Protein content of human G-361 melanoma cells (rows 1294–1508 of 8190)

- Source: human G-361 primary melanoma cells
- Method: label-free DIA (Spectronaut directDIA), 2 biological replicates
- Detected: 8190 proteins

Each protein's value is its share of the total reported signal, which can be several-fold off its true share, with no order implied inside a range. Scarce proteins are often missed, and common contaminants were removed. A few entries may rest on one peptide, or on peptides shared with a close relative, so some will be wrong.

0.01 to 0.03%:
gene name,name
AASS,"Alpha-aminoadipic semialdehyde synthase, mitochondrial"
ABCB7,"Iron-sulfur clusters transporter ABCB7, mitochondrial"
ACAA2,"3-ketoacyl-CoA thiolase, mitochondrial"
ACOT13,Acyl-coenzyme A thioesterase 13
ACSF2,"Medium-chain acyl-CoA ligase ACSF2, mitochondrial"
ACTR1A,Alpha-centractin
AGK,"Acylglycerol kinase, mitochondrial"
AHCYL1,S-adenosylhomocysteine hydrolase-like protein 1
AK4,"Adenylate kinase 4, mitochondrial"
ALAD,Delta-aminolevulinic acid dehydratase
ARL1,ADP-ribosylation factor-like protein 1
ATP5MF,"ATP synthase F(0) complex subunit f, mitochondrial"
ATP6V1F,V-type proton ATPase subunit F
ATXN10,Ataxin-10
BAG3,BAG family molecular chaperone regulator 3
BAG6,Large proline-rich protein BAG6
BLMH,Bleomycin hydrolase
BRIP1,Fanconi anemia group J protein
BSG,Basigin
CCAR1,Cell division cycle and apoptosis regulator protein 1
CCAR2,Cell cycle and apoptosis regulator protein 2
CCDC50,Coiled-coil domain-containing protein 50
CEBPZ,CCAAT/enhancer-binding protein zeta
CHCHD2,Coiled-coil-helix-coiled-coil-helix domain-containing protein 2
CHD4,Chromodomain-helicase-DNA-binding protein 4
CIAPIN1,Anamorsin
CKAP5,Cytoskeleton-associated protein 5
CLNS1A,Methylosome subunit pICln
CMBL,Carboxymethylenebutenolidase homolog
CNOT1,CCR4-NOT transcription complex subunit 1
COMT,Catechol O-methyltransferase
COX8A,"Cytochrome c oxidase subunit 8A, mitochondrial"
CPNE3,Copine-3
CPPED1,Serine/threonine-protein phosphatase CPPED1
CRTAP,Cartilage-associated protein
CTNNA1,Catenin alpha-1
CTNND1,Catenin delta-1
CTPS1,CTP synthase 1
CTTNBP2,Cortactin-binding protein 2
DAD1,Dolichyl-diphosphooligosaccharide--protein glycosyltransferase subunit DAD1
DCPS,m7GpppX diphosphatase
DDI2,Protein DDI1 homolog 2
DDX19A,ATP-dependent RNA helicase DDX19A
DDX46,Probable ATP-dependent RNA helicase DDX46
DNAJC11,DnaJ homolog subfamily C member 11
DNAJC7,DnaJ homolog subfamily C member 7
DNAJC8,DnaJ homolog subfamily C member 8
DNASE2,Deoxyribonuclease-2-alpha
DNPEP,Aspartyl aminopeptidase
DPM1,Dolichol-phosphate mannosyltransferase subunit 1
DPYSL3,Dihydropyrimidinase-related protein 3
EHD1,EH domain-containing protein 1
EHD4,EH domain-containing protein 4
EHHADH,Peroxisomal bifunctional enzyme
EIF1AY,"Eukaryotic translation initiation factor 1A, Y-chromosomal"
EIF2AK2,"Interferon-induced, double-stranded RNA-activated protein kinase"
EIF3J,Eukaryotic translation initiation factor 3 subunit J
EMD,Emerin
EML4,Echinoderm microtubule-associated protein-like 4
ENSA,Alpha-endosulfine
ENTPD1,Ectonucleoside triphosphate diphosphohydrolase 1
ESYT2,Extended synaptotagmin-2
FAM3C,Protein FAM3C
FAM98A,Protein FAM98A
FAR1,Fatty acyl-CoA reductase 1
FIS1,Mitochondrial fission 1 protein
FLII,Protein flightless-1 homolog
FRMPD3,FERM and PDZ domain-containing protein 3
FTSJ3,pre-rRNA 2'-O-ribose RNA methyltransferase FTSJ3
GAR1,H/ACA ribonucleoprotein complex subunit 1
GATD3,"Glutamine amidotransferase-like class 1 domain-containing protein 3, mitochondrial"
GCN1,Stalled ribosome sensor GCN1
GLRX3,Glutaredoxin-3
GMFB,Glia maturation factor beta
GOLGA4,Golgin subfamily A member 4
HLA-B,"HLA class I histocompatibility antigen, B alpha chain"
HLA-DRB1,"HLA class II histocompatibility antigen, DRB1 beta chain"
HMGB3,High mobility group protein B3
HMGCL,"Hydroxymethylglutaryl-CoA lyase, mitochondrial"
HP1BP3,Heterochromatin protein 1-binding protein 3
HPCAL1,Hippocalcin-like protein 1
HSP90AA4P,Putative heat shock protein HSP 90-alpha A4
HTATIP2,Protein HTATIP2
IDH3G,"Isocitrate dehydrogenase [NAD] subunit gamma, mitochondrial"
IMPA1,Inositol monophosphatase 1
KIF1C,Kinesin-like protein KIF1C
KPNA3,Importin subunit alpha-4
L1CAM,Neural cell adhesion molecule L1
LACTB2,Endoribonuclease LACTB2
LRRC37B,Leucine-rich repeat-containing protein 37B
LRRFIP1,Leucine-rich repeat flightless-interacting protein 1
LSM12,Protein LSM12
LSM2,U6 snRNA-associated Sm-like protein LSm2
LSM5,U6 snRNA-associated Sm-like protein LSm5
LYPLA1,Acyl-protein thioesterase 1
MAP1S,Microtubule-associated protein 1S
MAPRE3,Microtubule-associated protein RP/EB family member 3
MAPT,Microtubule-associated protein tau
MARCKS,Myristoylated alanine-rich C-kinase substrate
MAVS,Mitochondrial antiviral-signaling protein
MBNL1,Muscleblind-like protein 1
MCTS1,Malignant T-cell-amplified sequence 1
MOGS,Mannosyl-oligosaccharide glucosidase
MRPL38,Large ribosomal subunit protein mL38
MRPL49,Large ribosomal subunit protein mL49
MRPS28,Small ribosomal subunit protein bS1m
MRRF,"Ribosome-recycling factor, mitochondrial"
MTA2,Metastasis-associated protein MTA2
MTAP,S-methyl-5'-thioadenosine phosphorylase
MVP,Major vault protein
MYO5A,Unconventional myosin-Va
NAE1,NEDD8-activating enzyme E1 regulatory subunit
NAT10,RNA cytidine acetyltransferase
NCBP2,Nuclear cap-binding protein subunit 2
NCSTN,Nicastrin
NDUFA12,NADH dehydrogenase [ubiquinone] 1 alpha subcomplex subunit 12
NDUFAF2,NADH dehydrogenase [ubiquinone] 1 alpha subcomplex assembly factor 2
NDUFB5,"NADH dehydrogenase [ubiquinone] 1 beta subcomplex subunit 5, mitochondrial"
NDUFB9,NADH dehydrogenase [ubiquinone] 1 beta subcomplex subunit 9
NHP2,H/ACA ribonucleoprotein complex subunit 2
NIFK,MKI67 FHA domain-interacting nucleolar phosphoprotein
NOC2L,Nucleolar complex protein 2 homolog
NPC1,NPC intracellular cholesterol transporter 1
NSA2,Ribosome biogenesis protein NSA2 homolog
NUCKS1,Nuclear ubiquitous casein and cyclin-dependent kinase substrate 1
NUP155,Nuclear pore complex protein Nup155
NUP98,Nuclear pore complex protein Nup98-Nup96
NUTF2,Nuclear transport factor 2
OGDH,2-oxoglutarate dehydrogenase complex component E1
OXCT1,"Succinyl-CoA:3-ketoacid coenzyme A transferase 1, mitochondrial"
P4HA1,Prolyl 4-hydroxylase subunit alpha-1
PC,"Pyruvate carboxylase, mitochondrial"
PCYT2,Ethanolamine-phosphate cytidylyltransferase
PDCD5,Programmed cell death protein 5
PDE12,"2',5'-phosphodiesterase 12"
PGRMC2,Membrane-associated progesterone receptor component 2
PIR,Pirin
PITPNB,Phosphatidylinositol transfer protein beta isoform
PLD3,5'-3' exonuclease PLD3
PLP2,Proteolipid protein 2
PLSCR1,Phospholipid scramblase 1
PMVK,Phosphomevalonate kinase
POP5,Ribonuclease P/MRP protein subunit POP5
PPIF,"Peptidyl-prolyl cis-trans isomerase F, mitochondrial"
PPIL1,Peptidyl-prolyl cis-trans isomerase-like 1
PPP1R7,Protein phosphatase 1 regulatory subunit 7
PPP2R2A,Serine/threonine-protein phosphatase 2A 55 kDa regulatory subunit B alpha isoform
PREP,Prolyl endopeptidase
PRMT5,Protein arginine N-methyltransferase 5
PRPF6,Pre-mRNA-processing factor 6
PSMD5,26S proteasome non-ATPase regulatory subunit 5
PSME2,Proteasome activator complex subunit 2
PWP2,Periodic tryptophan protein 2 homolog
RAB21,Ras-related protein Rab-21
RABAC1,Prenylated Rab acceptor protein 1
RBM25,RNA-binding protein 25
RBMS1,"RNA-binding motif, single-stranded-interacting protein 1"
REXO2,"Oligoribonuclease, mitochondrial"
RHEB,GTP-binding protein Rheb
RHOC,Rho-related GTP-binding protein RhoC
RMDN1,Regulator of microtubule dynamics protein 1
RNPS1,RNA-binding protein with serine-rich domain 1
RRP12,RRP12-like protein
RRP1B,Ribosomal RNA processing protein 1 homolog B
SAP18,Histone deacetylase complex subunit SAP18
SCARB1,Scavenger receptor class B member 1
SCCPDH,Saccharopine dehydrogenase-like oxidoreductase
SEC16A,Protein transport protein Sec16A
SEC24C,Protein transport protein Sec24C
SEC61A1,Protein transport protein Sec61 subunit alpha isoform 1
SEPTIN10,Septin-10
SH3GL1,Endophilin-A2
SH3PXD2B,SH3 and PX domain-containing protein 2B
SKIC2,Superkiller complex protein 2
SLC25A24,Mitochondrial adenyl nucleotide antiporter SLC25A24
SLC25A4,ADP/ATP translocase 1
SLC67A1,Solute carrier family 67 member A1
SNRPC,U1 small nuclear ribonucleoprotein C
SNRPD1,Small nuclear ribonucleoprotein Sm D1
SNX2,Sorting nexin-2
SNX5,Sorting nexin-5
SPCS3,Signal peptidase complex subunit 3
SRP68,Signal recognition particle subunit SRP68
SRSF5,Serine/arginine-rich splicing factor 5
STAT1,Signal transducer and activator of transcription 1-alpha/beta
STK24,Serine/threonine-protein kinase 24
STRBP,Spermatid perinuclear RNA-binding protein
STT3A,Dolichyl-diphosphooligosaccharide--protein glycosyltransferase subunit STT3A
SUGT1,Protein SGT1 homolog
SURF6,Surfeit locus protein 6
TCEA1,Transcription elongation factor A protein 1
TCOF1,Treacle protein
TDRD7,Tudor domain-containing protein 7
THOP1,Thimet oligopeptidase
TM9SF4,Transmembrane 9 superfamily member 4
TOMM20,Mitochondrial import receptor subunit TOM20 homolog
TOMM40,Mitochondrial import receptor subunit TOM40 homolog
TP53BP1,TP53-binding protein 1
TPP2,Tripeptidyl-peptidase 2
TRA2A,Transformer-2 protein homolog alpha
TSNAX,Translin-associated protein X
UBE2Z,Ubiquitin-conjugating enzyme E2 Z
UBE4B,Ubiquitin conjugation factor E4 B
UBLCP1,Ubiquitin-like domain-containing CTD phosphatase 1
UCHL3,Ubiquitin carboxyl-terminal hydrolase isozyme L3
UQCR10,Cytochrome b-c1 complex subunit 9
UROD,Uroporphyrinogen decarboxylase
USP39,Ubiquitin carboxyl-terminal hydrolase 39
UTP4,U3 small nucleolar RNA-associated protein 4 homolog
VPS29,Vacuolar protein sorting-associated protein 29
VPS52,Vacuolar protein sorting-associated protein 52 homolog
WBP11,WW domain-binding protein 11
WDR26,WD repeat-containing protein 26
ZFYVE16,Zinc finger FYVE domain-containing protein 16
ZYX,Zyxin